Title: UBP10 – Ubiquitin carboxyl-terminal hydrolase 10, Saccharomyces cerevisiae

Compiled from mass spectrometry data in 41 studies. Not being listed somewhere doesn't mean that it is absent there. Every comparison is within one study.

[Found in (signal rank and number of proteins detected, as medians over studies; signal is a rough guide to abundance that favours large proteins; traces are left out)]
• cultured cells: no. 2000 of 3700 (34 studies, middle half 1800 to 2200)

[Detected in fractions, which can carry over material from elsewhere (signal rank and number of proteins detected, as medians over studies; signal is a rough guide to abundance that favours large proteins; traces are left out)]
• cultured cells, ER membranes, Rtn1 immunoisolation: no. 410 of 1600 (1 study)
• cultured cells, crude membranes: no. 610 of 3500 (1 study)
• cultured cells, chromatin: no. 910 of 4300 (2 studies, 490 to 1300)

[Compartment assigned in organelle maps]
• nucleus: yeast cells

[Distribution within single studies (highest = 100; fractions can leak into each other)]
• fractions of cultured cells: ER membranes, Rtn1 immunoisolation 100, crude membranes 40, carbonate-washed membranes 24, whole 23
• fractions of cultured cells: 78,000 g pellet 100, 24,000 g pellet 57, 1,000 g pellet 50, 6,000 g pellet 41, down to cytosol 35

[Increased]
• 2 h recovery vs YPE growth, wild type — Saccharomyces cerevisiae cells — 1.7x (n=3)

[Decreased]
• tunicamycin (4 h) vs untreated — wild-type Saccharomyces cerevisiae cells grown in SCD medium — 4.1x (n=4)
• tunicamycin (4 h) vs untreated, in rpn4 deletion cells — wild-type Saccharomyces cerevisiae cells grown in SCD medium — 5.1x (n=4)
• ups1Δ vs wild type — Saccharomyces cerevisiae cells grown in synthetic complete glucose medium — 1.6x (n=4)
• 42 °C for 60 min vs 25 °C, Hsf1-depleted Msn2/4-deleted cells — Saccharomyces cerevisiae cells — 2.3x (n=3)
• 37 °C for 60 min vs 25 °C, Hsf1-depleted Msn2/4-deleted cells — Saccharomyces cerevisiae cells — 2.1x (n=3)
• 42 °C for 30 min vs 25 °C, control strain — Saccharomyces cerevisiae anchor-away strain cells — 1.7x (n=3)
• 8 mM DTT (2 h) vs untreated — whole-cell homogenate of Saccharomyces cerevisiae (strain SSY122) cells grown in SCD medium — 1.9x (n=3)
• 2 ug/ml tunicamycin (3 h) vs untreated — whole-cell homogenate of Saccharomyces cerevisiae (strain SSY122) cells grown in SCD medium — 2.9x (n=3)
• ethanol vs glucose as carbon source, wild type — Saccharomyces cerevisiae cells — 1.8x (n=4)

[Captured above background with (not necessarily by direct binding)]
• eGFP-Atg8 pull-down vs untagged control — anti-GFP pull-downs from rapamycin-treated Saccharomyces cerevisiae cells — 2x (n=4)
• DestniID-Odc1 proximity labeling vs empty-vector control — streptavidin pull-downs of desthiobiotin-labeled proteins from Saccharomyces cerevisiae cells — quantified only in DestniID-Odc1 (n=3)

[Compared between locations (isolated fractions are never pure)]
• Elo3-isolated ER membranes vs whole cell lysate — Saccharomyces cerevisiae cells expressing Elo3 bait grown in SCD complete medium — 1.4x lower (n=3)
• Rtn1-isolated ER membranes vs whole cell lysate — Saccharomyces cerevisiae cells expressing Rtn1 bait grown in SCD complete medium — 1.5x lower (n=3)

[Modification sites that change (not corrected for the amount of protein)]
• S128 phosphorylation (P53874): nocodazole mitotic arrest (90 min) vs early S-phase (30 min) after release from G1 — W303 Saccharomyces cerevisiae cells synchronized in G1 with alpha factor and released — 1.4x lower (n=3)
• S16 phosphorylation (P53874): nitrogen starvation vs exponential growth, wild type — Saccharomyces cerevisiae wild-type cells grown in synthetic dextrose complete medium — 2.2x lower (n=6)
• S259 phosphorylation (P53874): nitrogen starvation vs exponential growth, wild type — Saccharomyces cerevisiae wild-type cells grown in synthetic dextrose complete medium — 1.6x lower (n=6)
• S260 phosphorylation (P53874): rapamycin for 1 h vs untreated, in npr1 deletion cells — Saccharomyces cerevisiae cells grown in synthetic dextrose complete medium — 1.7x lower (n=3)
• S263 phosphorylation (P53874): rapamycin for 1 h vs untreated, in npr1 deletion cells — Saccharomyces cerevisiae cells grown in synthetic dextrose complete medium — 1.7x lower (n=3)
• S315 phosphorylation (P53874): 8 days of starvation vs exponential growth, both untreated — Saccharomyces cerevisiae cells grown in SD medium — quantified only in day 8 untreated (n=3)